## At1g05720 (Selenoprotein F), Arabidopsis thaliana

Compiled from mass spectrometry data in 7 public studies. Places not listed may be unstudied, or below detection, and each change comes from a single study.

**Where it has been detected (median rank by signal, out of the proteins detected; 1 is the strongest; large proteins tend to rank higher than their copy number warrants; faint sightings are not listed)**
* leaf epidermis (Arabidopsis thaliana with Fusarium graminearum) [#2400 of 3600 (1 study)]
* seed [#3500 of 7800 (1 study)]
* cell suspension culture [#2900 of 4800 (1 study)]
* seedling [#2900 of 4900 (2 studies, 2600 to 3100)]
* leaf [#2900 of 4300 (1 study)]

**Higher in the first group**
* seedlings of Arabidopsis thaliana Col-0; 150 mM NaCl for 2 days vs untreated, in Col-0: 1.9× (n=3)
* Arabidopsis thaliana Col-0 plants; nitrogen starvation vs control with nitrogen: 1.7× (n=4)
* Arabidopsis thaliana plants; nitrogen starvation vs control with nitrogen, in atg5 knockout: 1.8× (n=4)
* Arabidopsis thaliana plants; nitrogen starvation vs control with nitrogen, in atg7 knockout: 1.9× (n=4)

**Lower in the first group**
* whole seedlings of Arabidopsis thaliana Col-0 grown 3 days in the dark; 24 h white light vs 0 h (etiolated): 1.7× (n=3)
* whole seedlings of Arabidopsis thaliana Col-0 grown 3 days in the dark; 72 h white light vs 0 h (etiolated): 2.2× (n=3)
* whole seedlings of Arabidopsis thaliana Col-0 grown 3 days in the dark; 96 h white light vs 0 h (etiolated): 2.1× (n=3)
* Arabidopsis thaliana Col-0 plants; carbon starvation vs control with carbon: 5.1× (n=4)